Title: Pericentric heterochromatin compared with whole nuclei in mouse liver (1 to 180 of 361)

Pericentric heterochromatin was isolated from purified liver nuclei of 3-month-old C57BL/6 mice by sucrose gradient centrifugation and compared with the nuclei it came from. This heterochromatin is built on major satellite repeats around centromeres and forms chromocenters, which in liver cells are typically more numerous and smaller than in neurons. Nuclear envelope and nucleolar material lie next to chromocenters and can co-sediment with them.

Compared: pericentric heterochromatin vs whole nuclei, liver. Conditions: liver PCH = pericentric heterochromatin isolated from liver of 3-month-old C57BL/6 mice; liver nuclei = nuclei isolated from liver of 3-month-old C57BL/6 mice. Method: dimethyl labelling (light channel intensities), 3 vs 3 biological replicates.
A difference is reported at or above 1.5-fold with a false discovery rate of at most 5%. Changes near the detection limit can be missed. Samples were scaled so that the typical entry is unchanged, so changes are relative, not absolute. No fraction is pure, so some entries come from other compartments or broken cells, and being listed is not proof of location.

Of 1957 proteins compared, 65 were higher and 296 lower in “liver PCH” than in “liver nuclei”.

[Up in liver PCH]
H1-5 Histone H1.5 [110×, 3/3 agree]
Cenpv Centromere protein V [110×, 3/3 agree]
Top1 DNA topoisomerase 1 [82×, 3/3 agree]
Chd2 Chromodomain-helicase-DNA-binding protein 2 [73×, 3/3 agree]
H1-4 Histone H1.4 [70×, 3/3 agree]
H1-0 Histone H1.0 [57×, 3/3 agree]
H1-2 Histone H1.2 [55×, 3/3 agree]
Xpc DNA repair protein complementing XP-C cells homolog [52×, 2/2 agree]
Hmgn1 Non-histone chromosomal protein HMG-14 [51×, 3/3 agree]
Nipbl Nipped-B-like protein [49×, 3/3 agree]
Macroh2a1 Core histone macro-H2A.1 [49×, 3/3 agree]
Vrk1 Serine/threonine-protein kinase VRK1 [46×, 2/2 agree]
Pbrm1 Protein polybromo-1 [46×, 3/3 agree]
Sun2 SUN domain-containing protein 2 [42×, 3/3 agree]
H3c2 Histone H3.2 [38×, 3/3 agree]
Hp1bp3 Heterochromatin protein 1-binding protein 3 [37×, 3/3 agree]
Srbd1 S1 RNA-binding domain-containing protein 1 [36×, 3/3 agree]
Baz1b Tyrosine-protein kinase BAZ1B [27×, 3/3 agree]
Ssrp1 FACT complex subunit SSRP1 [27×, 3/3 agree]
Phf2 Lysine-specific demethylase PHF2 [26×, 3/3 agree]
Lemd3 Inner nuclear membrane protein Man1 [26×, 3/3 agree]
Nr3c1 Glucocorticoid receptor [24×, 3/3 agree]
Top2b DNA topoisomerase 2-beta [23×, 3/3 agree]
Pwp2 Periodic tryptophan protein 2 homolog [22×, 3/3 agree]
Tmem209 Transmembrane protein 209 [22×, 3/3 agree]
Aaas Aladin [22×, 3/3 agree]
Parp1 Poly [ADP-ribose] polymerase 1 [21×, 3/3 agree]
Smarca5 SWI/SNF-related matrix-associated actin-dependent regulator of chromatin subfamily A member 5 [21×, 3/3 agree]
Hmgb1 High mobility group protein B1 [21×, 3/3 agree]
H3-3a/H3-5 Histone H3.3 [20×, 3/3 agree]
Dnmt1 DNA (cytosine-5)-methyltransferase 1 [20×, 3/3 agree]
Pogz Pogo transposable element with ZNF domain [20×, 3/3 agree]
H4c1 Histone H4 [19×, 3/3 agree]
Ctcf Transcriptional repressor CTCF [19×, 3/3 agree]
Smpd4 Sphingomyelin phosphodiesterase 4 [18×, 3/3 agree]
Kat7 Histone acetyltransferase KAT7 [18×, 3/3 agree]
Rbm28 RNA-binding protein 28 [18×, 3/3 agree]
Myh1 Myosin-1 [17×, 3/3 agree]
Ep400 E1A-binding protein p400 [17×, 3/3 agree]
Utp4 U3 small nucleolar RNA-associated protein 4 homolog [17×, 3/3 agree]
H2ax Histone H2AX [16×, 3/3 agree]
Nfib Nuclear factor 1 B-type [16×, 3/3 agree]
Supt16h FACT complex subunit SPT16 [15×, 3/3 agree]
Sun1 SUN domain-containing protein 1 [15×, 3/3 agree]
Mecp2 Methyl-CpG-binding protein 2 [15×, 3/3 agree]
Wdr36 WD repeat domain 36 [15×, 3/3 agree]
Ubtf Nucleolar transcription factor 1 [15×, 3/3 agree]
Brd3 Bromodomain-containing protein 3 [14×, 3/3 agree]
Lbr Delta(14)-sterol reductase LBR [14×, 3/3 agree]
Smarca4 SWI/SNF-related matrix-associated actin-dependent regulator of chromatin subfamily A member 4 [14×, 3/3 agree]
Lig3 DNA ligase 3 [13×, 3/3 agree]
Nsun5 28S rRNA (cytosine-C(5))-methyltransferase [13×, 3/3 agree]
Zmym3 Zinc finger MYM-type protein 3 [12×, 3/3 agree]
Chd8 Chromodomain-helicase-DNA-binding protein 8 [12×, 3/3 agree]
Tmem201 Transmembrane protein 201 [11×, 3/3 agree]
Brd2 Bromodomain-containing protein 2 [11×, 3/3 agree]
Utp18 U3 small nucleolar RNA-associated protein 18 homolog [9.3×, 3/3 agree]
Gtf3c1 General transcription factor 3C polypeptide 1 [9.1×, 3/3 agree]
Nfix Nuclear factor 1 [9.1×, 3/3 agree]
Rsl1d1 Ribosomal L1 domain-containing protein 1 [7.9×, 3/3 agree]

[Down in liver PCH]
Ces1d Carboxylesterase 1D [550×, 2/2 agree]
Etfa Electron transfer flavoprotein subunit alpha, mitochondrial [480×, 3/3 agree]
Entpd5 Ectonucleoside triphosphate diphosphohydrolase 5 [460×, 2/2 agree]
P4hb Protein disulfide-isomerase [350×, 2/2 agree]
Otc Ornithine transcarbamylase, mitochondrial [320×, 2/2 agree]
Acads Short-chain specific acyl-CoA dehydrogenase, mitochondrial [220×, 2/2 agree]
Aldh2 Aldehyde dehydrogenase, mitochondrial [180×, 2/2 agree]
Eif4a2 Eukaryotic initiation factor 4A-II [170×, 2/2 agree]
Cat Catalase [170×, 3/3 agree]
Hsp90b1 Endoplasmin [160×, 3/3 agree]
Hmgcl Hydroxymethylglutaryl-CoA lyase, mitochondrial [150×, 2/2 agree]
Pc Pyruvate carboxylase, mitochondrial [130×, 2/2 agree]
Calr Calreticulin [120×, 2/2 agree]
Aldh1l1 Cytosolic 10-formyltetrahydrofolate dehydrogenase [110×, 3/3 agree]
Psmd2 26S proteasome non-ATPase regulatory subunit 2 [100×, 3/3 agree]
Dbi Acyl-CoA-binding protein [100×, 2/2 agree]
Hspa9 Stress-70 protein, mitochondrial [100×, 2/2 agree]
Aldh1a1 Aldehyde dehydrogenase 1A1 [95×, 2/2 agree]
Pon3 Serum paraoxonase/lactonase 3 [95×, 2/2 agree]
Got2 Aspartate aminotransferase, mitochondrial [89×, 3/3 agree]
Psmc2 26S proteasome regulatory subunit 7 [87×, 2/2 agree]
Cps1 Carbamoyl-phosphate synthase [ammonia], mitochondrial [86×, 3/3 agree]
Hmgcs2 Hydroxymethylglutaryl-CoA synthase, mitochondrial [86×, 3/3 agree]
Serpina3k Serine protease inhibitor A3K [81×, 2/2 agree]
Lsm2 U6 snRNA-associated Sm-like protein LSm2 [81×, 3/3 agree]
Idh1 Isocitrate dehydrogenase [NADP] cytoplasmic [78×, 2/2 agree]
Psmd14 26S proteasome non-ATPase regulatory subunit 14 [73×, 2/2 agree]
Cct7 T-complex protein 1 subunit eta [66×, 2/2 agree]
Psmd1 26S proteasome non-ATPase regulatory subunit 1 [64×, 2/2 agree]
Eif5a/Eif5a2 Eukaryotic translation initiation factor 5A-1 [63×, 3/3 agree]
Fasn Fatty acid synthase [59×, 3/3 agree]
Ephx1 Epoxide hydrolase 1 [58×, 2/2 agree]
Pdia3 Protein disulfide-isomerase A3 [57×, 3/3 agree]
Ahcy Adenosylhomocysteinase [56×, 3/3 agree]
Psmd11 26S proteasome non-ATPase regulatory subunit 11 [56×, 3/3 agree]
Serpina1d Alpha-1-antitrypsin 1-4 [56×, 2/2 agree]
Hspd1 60 kDa heat shock protein, mitochondrial [53×, 3/3 agree]
Cs Citrate synthase, mitochondrial [53×, 2/2 agree]
Glul Glutamine synthetase [53×, 2/2 agree]
Fdps Farnesyl pyrophosphate synthase [53×, 2/2 agree]
Ctbp1 C-terminal-binding protein 1 [51×, 3/3 agree]
Acaa2 3-ketoacyl-CoA thiolase, mitochondrial [51×, 3/3 agree]
Pcyox1 Prenylcysteine oxidase 1 [48×, 3/3 agree]
Psmb1 Proteasome subunit beta type-1 [48×, 3/3 agree]
Actn4 Alpha-actinin-4 [47×, 3/3 agree]
Sdha Succinate dehydrogenase [ubiquinone] flavoprotein subunit, mitochondrial [47×, 3/3 agree]
Psmc6 26S proteasome regulatory subunit 10B [47×, 2/2 agree]
Psmb7 Proteasome subunit beta type-7 [47×, 2/2 agree]
Ap2a1 AP-2 complex subunit alpha-1 [47×, 2/2 agree]
Ldha L-lactate dehydrogenase A chain [46×, 3/3 agree]
Cct4 T-complex protein 1 subunit delta [46×, 2/2 agree]
Psma7/Psma8 Proteasome subunit alpha type-7 [45×, 2/2 agree]
Hba Hemoglobin subunit alpha [45×, 3/3 agree]
Aco2 Aconitate hydratase, mitochondrial [44×, 2/2 agree]
Calu Calumenin [43×, 2/2 agree]
Acadvl Very long-chain specific acyl-CoA dehydrogenase, mitochondrial [42×, 2/2 agree]
S100a1 Protein S100-A1 [42×, 2/2 agree]
Acaa1b 3-ketoacyl-CoA thiolase B, peroxisomal [42×, 2/2 agree]
Mdh2 Malate dehydrogenase, mitochondrial [42×, 3/3 agree]
Lsm6 U6 snRNA-associated Sm-like protein LSm6 [42×, 2/2 agree]

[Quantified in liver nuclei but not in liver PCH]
Scp2 Sterol carrier protein 2 [3/3 replicates]
Sardh Sarcosine dehydrogenase, mitochondrial [3/3 replicates]
Dmgdh Dimethylglycine dehydrogenase, mitochondrial [3/3 replicates]
Etfb Electron transfer flavoprotein subunit beta [3/3 replicates]
Mttp Microsomal triglyceride transfer protein large subunit [3/3 replicates]
Ces1 Liver carboxylesterase 1 [3/3 replicates]
Tst Thiosulfate sulfurtransferase [3/3 replicates]
Ganab Neutral alpha-glucosidase AB [3/3 replicates]
Ces2e Pyrethroid hydrolase Ces2e [3/3 replicates]
Hspe1 10 kDa heat shock protein, mitochondrial [3/3 replicates]
Anxa5 Annexin A5 [3/3 replicates]
Acadl Long-chain specific acyl-CoA dehydrogenase, mitochondrial [3/3 replicates]
Eci1 Enoyl-CoA delta isomerase 1, mitochondrial [3/3 replicates]
Pzp Pregnancy zone protein [3/3 replicates]
Txndc5 Thioredoxin domain-containing protein 5 [3/3 replicates]
Stip1 Stress-induced-phosphoprotein 1 [3/3 replicates]
Prdx4 Peroxiredoxin-4 [3/3 replicates]
Prkcsh Glucosidase 2 subunit beta [3/3 replicates]
Etfdh Electron transfer flavoprotein-ubiquinone oxidoreductase, mitochondrial [3/3 replicates]
Cpt2 Carnitine O-palmitoyltransferase 2, mitochondrial [3/3 replicates]
Lman1 Protein ERGIC-53 [3/3 replicates]
Hibadh 3-hydroxyisobutyrate dehydrogenase, mitochondrial [3/3 replicates]
Gm4952 Glycine N-acyltransferase-like protein [3/3 replicates]
Ddt D-dopachrome decarboxylase [3/3 replicates]
Cct8 T-complex protein 1 subunit theta [3/3 replicates]
Ctsd Cathepsin D [3/3 replicates]
Sod2 Superoxide dismutase [Mn], mitochondrial [3/3 replicates]
Ak2 Adenylate kinase 2, mitochondrial [3/3 replicates]
Rdx Radixin [3/3 replicates]
Lap3 Cytosol aminopeptidase [3/3 replicates]
Ak3 GTP:AMP phosphotransferase AK3, mitochondrial [3/3 replicates]
Apmap Adipocyte plasma membrane-associated protein [3/3 replicates]
Adh5 Alcohol dehydrogenase class-3 [3/3 replicates]
Rap1a Ras-related protein Rap-1A [3/3 replicates]
Aldh1b1 Aldehyde dehydrogenase X, mitochondrial [3/3 replicates]
Cryzl1 Quinone oxidoreductase-like protein 1 [3/3 replicates]
Sucla2 Succinate--CoA ligase [ADP-forming] subunit beta, mitochondrial [3/3 replicates]
Bphl Serine hydrolase BPHL [3/3 replicates]
Rab7a Ras-related protein Rab-7a [3/3 replicates]
Iigp1 Interferon-inducible GTPase 1 [3/3 replicates]
Prdx5 Peroxiredoxin-5, mitochondrial [3/3 replicates]
Psmb5 Proteasome subunit beta type-5 [3/3 replicates]
Timm8a1/Timm8a2 Mitochondrial import inner membrane translocase subunit Tim8 A [3/3 replicates]
Suox Sulfite oxidase, mitochondrial [3/3 replicates]
Erp44 Endoplasmic reticulum resident protein 44 [3/3 replicates]
Abat 4-aminobutyrate aminotransferase, mitochondrial [3/3 replicates]
Aco1 Cytoplasmic aconitate hydratase [3/3 replicates]
Lonp1 Lon protease homolog, mitochondrial [3/3 replicates]
Acat3 Acetyl-Coenzyme A acetyltransferase 3 [3/3 replicates]
H6pd GDH/6PGL endoplasmic bifunctional protein [3/3 replicates]
Lrpprc Leucine-rich PPR motif-containing protein, mitochondrial [3/3 replicates]
Prxl2a Peroxiredoxin-like 2A [3/3 replicates]
Txn Thioredoxin [3/3 replicates]
Serpina1c Alpha-1-antitrypsin 1-3 [3/3 replicates]
Pdha1 Pyruvate dehydrogenase E1 component subunit alpha, somatic form, mitochondrial [3/3 replicates]
Mmut Methylmalonyl-CoA mutase, mitochondrial [3/3 replicates]
Anxa4 Annexin A4 [3/3 replicates]
Serpina1b Alpha-1-antitrypsin 1-2 [3/3 replicates]
Hint2 Adenosine 5'-monophosphoramidase HINT2 [3/3 replicates]
Echdc3 Enoyl-CoA hydratase domain-containing protein 3, mitochondrial [3/3 replicates]

The enriched side is led by the linker histones H1.5, H1.4, H1.0 and H1.2, centromere protein V, topoisomerases and chromatin remodelers, together with the FACT subunits SSRP1 and SPT16. Nuclear envelope proteins such as SUN2 and MAN1 are also enriched and likely reflect co-purifying membrane. Depleted proteins are mostly hepatocyte mitochondrial and ER enzymes, including ornithine transcarbamylase, carbamoyl-phosphate synthase 1 and carboxylesterases, which show cytoplasmic carry-over in the nuclear preparation.